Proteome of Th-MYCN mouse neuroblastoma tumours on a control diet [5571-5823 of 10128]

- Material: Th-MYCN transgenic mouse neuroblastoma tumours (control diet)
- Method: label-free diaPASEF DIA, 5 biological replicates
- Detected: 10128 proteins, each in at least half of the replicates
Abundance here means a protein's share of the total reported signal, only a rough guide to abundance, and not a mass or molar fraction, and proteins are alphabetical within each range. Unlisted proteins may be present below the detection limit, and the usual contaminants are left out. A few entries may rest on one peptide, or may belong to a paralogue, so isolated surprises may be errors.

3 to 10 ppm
Symbol,Accession,Name
Aamdc,Q8R0P4,Mth938 domain-containing protein
Abi3,Q8BYZ1,ABI gene family member 3
Acsl4,Q9QUJ7,Long-chain-fatty-acid--CoA ligase 4
Agpat5,Q9D1E8,1-acyl-sn-glycerol-3-phosphate acyltransferase epsilon
Akirin2,B1AXD8,Akirin-2
Akr1c13,Q8VC28,Aldo-keto reductase family 1 member C13
Akt2,Q60823,RAC-beta serine/threonine-protein kinase
Alg3,Q8K2A8,"Dol-P-Man:Man(5)GlcNAc(2)-PP-Dol alpha-1,3-mannosyltransferase"
Amz2,Q400C8,Archaemetzincin-2
Aoc1l3,Q6WIZ7,Amine oxidase
Arhgef12,Q8R4H2,Rho guanine nucleotide exchange factor 12
Arhgef17,Q80U35,Rho guanine nucleotide exchange factor 17
Arhgef28,P97433,Rho guanine nucleotide exchange factor 28
Armc9,Q9D2I5,LisH domain-containing protein ARMC9
Avl9,Q80U56,Late secretory pathway protein AVL9 homolog
Bak1,O08734,Bcl-2 homologous antagonist/killer
Bank1,Q80VH0,B-cell scaffold protein with ankyrin repeats
Bche,Q03311,Cholinesterase
Bcl10,Q9Z0H7,B-cell lymphoma/leukemia 10
Bloc1s1,O55102,Biogenesis of lysosome-related organelles complex 1 subunit 1
Bmi1,P25916,Polycomb complex protein BMI-1
Brsk1,Q5RJI5,Serine/threonine-protein kinase BRSK1
Bsdc1,Q80Y55,BSD domain-containing protein 1
Bsn,O88737,Protein bassoon
C1s1,Q8CG14,Complement C1s-1 subcomponent
Capn7,Q9R1S8,Calpain-7
Ccdc134,Q8C7V8,Coiled-coil domain-containing protein 134
Ccm2,Q8K2Y9,Cerebral cavernous malformations protein 2 homolog
Ccny,Q8BGU5,Cyclin-Y
Cenpe,Q6RT24,Centromere-associated protein E
Cep78,Q6IRU7,Centrosomal protein of 78 kDa
Ces3a,Q63880,Carboxylesterase 3A
Chek2,Q9Z265,Serine/threonine-protein kinase Chk2
Chmp2b,Q8BJF9,Charged multivesicular body protein 2b
Ciao2a,Q9DCL2,Cytosolic iron-sulfur assembly component 2A
Cidec,P56198,Lipid transferase CIDEC
Ckmt1,P30275,"Creatine kinase U-type, mitochondrial"
Clcn5,Q9WVD4,H(+)/Cl(-) exchange transporter 5
Clip3,B9EHT4,CAP-Gly domain-containing linker protein 3
Cnbp,P53996,CCHC-type zinc finger nucleic acid binding protein
Cnot6,Q8K3P5,CCR4-NOT transcription complex subunit 6
Cnot8,Q9D8X5,CCR4-NOT transcription complex subunit 8
Commd8,Q9CZG3,COMM domain-containing protein 8
Coq8b,Q566J8,"Atypical kinase COQ8B, mitochondrial"
Cox20,Q9D7J4,"Cytochrome c oxidase assembly protein COX20, mitochondrial"
Cox6a2,P43023,"Cytochrome c oxidase subunit 6A2, mitochondrial"
Creld1,Q91XD7,Protein disulfide isomerase Creld1
Crtc1,Q68ED7,CREB-regulated transcription coactivator 1
Cryl1,Q99KP3,Lambda-crystallin homolog
Cryzl2,Q3UNZ8,Quinone oxidoreductase-like protein 2
Csf1r,P09581,Macrophage colony-stimulating factor 1 receptor
Cyth4,Q80YW0,Cytohesin-4
Ddhd2,Q80Y98,Triacylglycerol hydrolase DDHD2
Ddx28,Q9CWT6,Probable ATP-dependent RNA helicase DDX28
Ddx59,Q9DBN9,Probable ATP-dependent RNA helicase DDX59
Dmxl1,Q6PNC0,DmX-like protein 1
Dnajc1,Q61712,DnaJ homolog subfamily C member 1
Dph7,Q9CYU6,Diphthine methyltransferase
Dync2li1,Q8K0T2,Cytoplasmic dynein 2 light intermediate chain 1
Eef1akmt4-Ece2/Eef1akmt4,P0DPD9,EEF1AKMT4-ECE2 readthrough transcript protein
Eif4enif1,Q9EST3,Eukaryotic translation initiation factor 4E transporter
Erbin,Q80TH2,Erbin
Espl1,P60330,Separin
Etv6,P97360,Transcription factor ETV6
Exosc3,Q7TQK4,Exosome complex component RRP40
Eya4,A0A1W2P721,Eyes absent homolog
Fam177a1,Q8BR63,Protein FAM177A1
Fars2,Q99M01,"Phenylalanine--tRNA ligase, mitochondrial"
Fastkd5,A0A0R4J291,FAST kinase domains 5
Fbxo45,Q8K3B1,F-box/SPRY domain-containing protein 1
Fbxw11,Q5SRY7,F-box/WD repeat-containing protein 11
Fez1,Q8K0X8,Fasciculation and elongation protein zeta-1
Fhl2,O70433,Four and a half LIM domains protein 2
Foxred2,Q3USW5,FAD-dependent oxidoreductase domain-containing protein 2
Galm,Q8K157,Galactose mutarotase
Gan,Q8CA72,Gigaxonin
Gbp7,Q91Z40,Guanylate-binding protein 7
Gcnt2,P97402,"N-acetyllactosaminide beta-1,6-N-acetylglucosaminyl-transferase"
Gdap2,Q9DBL2,Ganglioside-induced differentiation-associated protein 2
Gm55359,A0A2I3BQS8,"Predicted gene, 55359"
Gm6710,A2ART0,Predicted gene 14391
Gmpr,Q9DCZ1,GMP reductase 1
Golph3l,Q8R088,Golgi phosphoprotein 3-like
H1-6,Q07133,Histone H1t
H2-Aa,P14434,"H-2 class II histocompatibility antigen, A-B alpha chain"
H2-DMb2,Q31099,H2-M beta 2
Hbq1b,Q3U0A6,Globin d1
Helz,Q6DFV5,Probable helicase with zinc finger domain
Hif1an,Q8BLR9,Hypoxia-inducible factor 1-alpha inhibitor
Ift74,Q8BKE9,Intraflagellar transport protein 74 homolog
Igfals,P70389,Insulin-like growth factor-binding protein complex acid labile subunit
Ighmbp2,A0A0B4J1E3,DNA-binding protein SMUBP-2
Igkv1-135,A0A0B4J1H7,Immunoglobulin kappa variable 1-135
Iglv1,P01723,Ig lambda-1 chain V region
Itch,Q8C863,E3 ubiquitin-protein ligase Itchy
Itfg2,Q91WI7,KICSTOR complex protein ITFG2
Itga6,Q61739,Integrin alpha-6
Itgb5,O70309,Integrin beta-5
Jarid2,Q62315,Protein Jumonji
Jund,P15066,Transcription factor JunD
Kansl2,Q8BQR4,KAT8 regulatory NSL complex subunit 2
Kcmf1,Q80UY2,E3 ubiquitin-protein ligase KCMF1
Kct2,Q8K201,Keratinocyte-associated transmembrane protein 2
Kiaa1549,Q68FD9,UPF0606 protein KIAA1549
Klhl40,Q9D783,Kelch-like protein 40
Kmt2a,P55200,Histone-lysine N-methyltransferase 2A
Lef1,P27782,Lymphoid enhancer-binding factor 1
Lgals7,Q9CRB1,Galectin
Lgals8,Q9JL15,Galectin-8
Lias,Q99M04,"Lipoyl synthase, mitochondrial"
Lpgat1,Q91YX5,Acyl-CoA:lysophosphatidylglycerol acyltransferase 1
Lrfn4,Q80XU8,Leucine-rich repeat and fibronectin type-III domain-containing protein 4
Lrp11,Q8CB67,Low-density lipoprotein receptor-related protein 11
Lrp8,Q924X6,Low-density lipoprotein receptor-related protein 8
Lsm7,Q9CQQ8,U6 snRNA-associated Sm-like protein LSm7
Ltbp4,Q8K4G1,Latent-transforming growth factor beta-binding protein 4
Man1b1,A2AJ15,"Endoplasmic reticulum mannosyl-oligosaccharide 1,2-alpha-mannosidase"
Map3k7,Q62073,Mitogen-activated protein kinase kinase kinase 7
Mapk7,Q9WVS8,Mitogen-activated protein kinase 7
Mapkapk3,Q3UMW7,MAP kinase-activated protein kinase 3
Mast1,Q9R1L5,Microtubule-associated serine/threonine-protein kinase 1
Med27,Q9DB40,Mediator of RNA polymerase II transcription subunit 27
Mfsd5,Q921Y4,Molybdate-anion transporter
Mis18a,Q9CZJ6,Protein Mis18-alpha
Mllt1,Q9ERL0,Btk-PH-domain binding protein
Mmadhc,Q99LS1,Cobalamin trafficking protein CblD
Mms22l,B1AUR6,Protein MMS22-like
Mov10,P23249,Putative helicase MOV-10
Mpnd,Q3TV65,MPN domain-containing protein
Mrpl42,Q9CPV3,Large ribosomal subunit protein mL42
Mrpl52,Q9D0Y8,Large ribosomal subunit protein mL52
Mrps18c,Q8R2L5,Small ribosomal subunit protein bS18m
Msl1,Q6PDM1,Male-specific lethal 1 homolog
Mtss1,Q8R1S4,Protein MTSS 1
Mvb12a,Q78HU3,Multivesicular body subunit 12A
Myh7,Q91Z83,Myosin-7
Myom1,Q62234,Myomesin-1
N4bp2,F8VQG7,NEDD4-binding protein 2-like 2
Nadk,P58058,NAD kinase
Nckap1l,Q8K1X4,Nck-associated protein 1-like
Nectin2,P32507,Nectin-2
Nepro,Q8R2U2,Nucleolus and neural progenitor protein
Nf2,P46662,Merlin
Nmnat1,Q9EPA7,Nicotinamide/nicotinic acid mononucleotide adenylyltransferase 1
Npc1,O35604,NPC intracellular cholesterol transporter 1
Nptxr,Q99J85,Neuronal pentraxin receptor
Nr2c2,P49117,Nuclear receptor subfamily 2 group C member 2
Nrp1,P97333,Neuropilin-1
Nsl1,E9QME3,"NSL1, MIS12 kinetochore complex component"
Nsmce4a,G3XA30,Non-structural maintenance of chromosomes element 4
Nsun6,Q7TS68,tRNA (cytosine(72)-C(5))-methyltransferase NSUN6
Nudt14,Q9D142,Uridine diphosphate glucose pyrophosphatase NUDT14
Obi1,G3X8V5,ORC ubiquitin ligase 1
Otub2,Q9CQX0,Ubiquitin thioesterase OTUB2
Pbx2,O35984,Pre-B-cell leukemia transcription factor 2
Pbx3,O35317,Pre-B-cell leukemia transcription factor 3
Pcdhgc3,Q91XX1,Protocadherin gamma-C3
Pcif1,P59114,mRNA (2'-O-methyladenosine-N(6)-)-methyltransferase
Pdlim4,P70271,PDZ and LIM domain protein 4
Pdpn,Q62011,Podoplanin
Peds1,Q99LQ7,Plasmanylethanolamine desaturase 1
Pex11b,Q9Z210,Peroxisomal membrane protein 11B
Phactr1,Q2M3X8,Phosphatase and actin regulator 1
Phf23,Q8BSN5,PHD finger protein 23
Pip4p2,Q9CZX7,"Type 2 phosphatidylinositol 4,5-bisphosphate 4-phosphatase"
Plcb1,Q9Z1B3,"1-phosphatidylinositol 4,5-bisphosphate phosphodiesterase beta-1"
Plek,Q9JHK5,Pleckstrin
Pnisr,A2AJT4,Arginine/serine-rich protein PNISR
Pofut1,Q91ZW2,GDP-fucose protein O-fucosyltransferase 1
Polr2l,P62876,"DNA-directed RNA polymerases I, II, and III subunit RPABC5"
Ppip5k1,A2ARP1,Inositol hexakisphosphate and diphosphoinositol-pentakisphosphate kinase 1
Ppp1r1a,Q9ERT9,Protein phosphatase 1 regulatory subunit 1A
Prc1,G3UY19,Protein regulator of cytokinesis 1
Prdm15,E9Q8T2,PR domain zinc finger protein 15
Prmt9,Q3U3W5,Protein arginine N-methyltransferase 9
Prr12,E9PYL2,Proline-rich protein 12
Psmg1,Q9JK23,Proteasome assembly chaperone 1
Ptov1,Q91VU8,Prostate tumor-overexpressed gene 1 protein homolog
Ptpn2,Q06180,Tyrosine-protein phosphatase non-receptor type 2
Pxk,Q8BX57,PX domain-containing protein kinase-like protein
Q5EBG8,Q5EBG8,Uncharacterized protein C1orf50 homolog
Q5XFZ0,Q5XFZ0,UPF0711 protein C18orf21 homolog
Q8BGC1,Q8BGC1,UPF0489 protein C5orf22 homolog
Q9CRC3,Q9CRC3,UPF0235 protein C15orf40 homolog
Qrsl1,Q9CZN8,"Glutamyl-tRNA(Gln) amidotransferase subunit A, mitochondrial"
Raph1,F2Z3U3,Ras association (RalGDS/AF-6) and pleckstrin homology domains 1
Renbp,P82343,N-acylglucosamine 2-epimerase
Rgs10,Q9CQE5,Regulator of G-protein signaling 10
Rgs12,Q8CGE9,Regulator of G-protein signaling 12
Rilpl1,Q9JJC6,RILP-like protein 1
Rnase4,Q9JJH1,Ribonuclease 4
Rnf185,Q91YT2,E3 ubiquitin-protein ligase RNF185
Rnf31,Q924T7,E3 ubiquitin-protein ligase RNF31
Rps6kb2,Q9Z1M4,Ribosomal protein S6 kinase beta-2
Rpusd4,Q9CWX4,"Pseudouridylate synthase RPUSD4, mitochondrial"
Rras2,P62071,Ras-related protein R-Ras2
Rttn,Q8R4Y8,Rotatin
Rundc3b,Q6PDC0,RUN domain-containing protein 3B
Runx1t1,Q3UQX8,RUNX1 translocation partner 1
Samd4b,G5E8A7,Sterile alpha motif domain containing 4B
Sardh,Q99LB7,"Sarcosine dehydrogenase, mitochondrial"
Scamp5,Q9JKD3,Secretory carrier-associated membrane protein 5
Sdf2,Q9DCT5,Stromal cell-derived factor 2
Sema4b,Q62179,Semaphorin-4B
Sgtb,Q8VD33,Small glutamine-rich tetratricopeptide repeat-containing protein beta
Shq1,Q7TMX5,Protein SHQ1 homolog
Slc25a35,Q5SWT3,Solute carrier family 25 member 35
Slit2,A0A140T8T2,Slit homolog 2 protein
Smap,Q9R0P4,Small acidic protein
Smarcd3,Q6P9Z1,SWI/SNF-related matrix-associated actin-dependent regulator of chromatin subfamily D member 3
Smug1,Q6P5C5,Single-strand selective monofunctional uracil DNA glycosylase
Snx24,Q9CRB0,Sorting nexin-24
Snx30,Q8CE50,Sorting nexin-30
Sp100,Q8C405,Nuclear antigen Sp100
Srfbp1,Q9CZ91,Serum response factor-binding protein 1
Steep1,Q8VDP2,STING ER exit protein
Stxbp3,Q60770,Syntaxin-binding protein 3
Stxbp4,Q9WV89,Syntaxin-binding protein 4
Surf1,P09925,Surfeit locus protein 1
Svil,Q8K4L3,Supervillin
Svip,Q3UZP4,Small VCP/p97-interacting protein
Tacc1,F8VQ95,"Transforming, acidic coiled-coil containing protein 1"
Taf12,E9QNT5,Transcription initiation factor TFIID subunit 12
Tap2,P36371,Antigen peptide transporter 2
Tbx3,P70324,T-box transcription factor TBX3
Tcf3,E9PVV1,Transcription factor E2-alpha
Tefm,Q5SSK3,"Transcription elongation factor, mitochondrial"
Ten1,Q9D7K2,CST complex subunit TEN1
Timm8a1,Q9WVA2,Mitochondrial import inner membrane translocase subunit Tim8 A
Tlk2,O55047,Serine/threonine-protein kinase tousled-like 2
Tmem104,Q3TB48,Transmembrane protein 104
Tmem186,Q9CR76,Transmembrane protein 186
Tmem234,Q8R1E7,Transmembrane protein 234
Tmem256,Q5F285,Transmembrane protein 256
Tradd,Q3U0V2,Tumor necrosis factor receptor type 1-associated DEATH domain protein
Trank1,Q8BV79,TPR and ankyrin repeat-containing protein 1
Trappc9,Q3U0M1,Trafficking protein particle complex subunit 9
Trim67,Q505D9,Tripartite motif-containing protein 67
Trp53i11,Q4QQM4,Tumor protein p53-inducible protein 11
Tsc22d4,Q9EQN3,TSC22 domain family protein 4
Ttc28,Q80XJ3,Tetratricopeptide repeat protein 28
Ube2j2,Q6P073,Ubiquitin-conjugating enzyme E2 J2
Vstm2a,Q8R0A6,V-set and transmembrane domain-containing protein 2A
Wdr44,Q6NVE8,WD repeat-containing protein 44
Wdr73,Q9CWR1,Integrator complex assembly factor WDR73
Wfs1,P56695,Wolframin
Xxylt1,Q3U4G3,Xyloside xylosyltransferase 1
Zcchc17,Q9ESX4,Zinc finger CCHC domain-containing protein 17
Zdhhc6,Q9CPV7,Palmitoyltransferase ZDHHC6
Zfyve19,Q9DAZ9,Abscission/NoCut checkpoint regulator
Znf668,Q8K2R5,Zinc finger protein 668
Znf771,Q8BJ90,Zinc finger protein 771
Znf830,Q8R1N0,Zinc finger protein 830